**Rattus norvegicus Cntnap2, Contactin associated protein 2**

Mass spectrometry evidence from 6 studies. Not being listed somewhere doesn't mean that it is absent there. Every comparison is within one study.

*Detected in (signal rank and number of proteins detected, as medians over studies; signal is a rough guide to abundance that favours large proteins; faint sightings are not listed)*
• frontal cortex [no. 1000 of 4800 (1 study)]
• neurointermediate lobe of pituitary [no. 1400 of 7000 (1 study)]
• spinal cord [no. 2400 of 6700 (2 studies, 1900 to 2800)]
• trigeminal ganglion [no. 2200 of 4800 (1 study)]
• cerebellum molecular layer [no. 2300 of 5100 (1 study)]
• cerebellar white matter [no. 2300 of 4900 (1 study)]